**LOC_Os12g32986 Hsp90 protein, expressed, Oryza sativa**

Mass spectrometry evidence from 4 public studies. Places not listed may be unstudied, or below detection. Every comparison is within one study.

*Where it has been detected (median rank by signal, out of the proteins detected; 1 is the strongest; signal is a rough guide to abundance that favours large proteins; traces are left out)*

anther	#130 of 1700 (1 study)
leaf	#730 of 4500 (2 studies, 580 to 880)
leaf (Oryza sativa with Magnaporthe oryzae)	#660 of 2300 (1 study)
shoot	#1200 of 4300 (1 study)
shoot (Oryza sativa with Rhizoctonia solani)	#1200 of 4300 (1 study)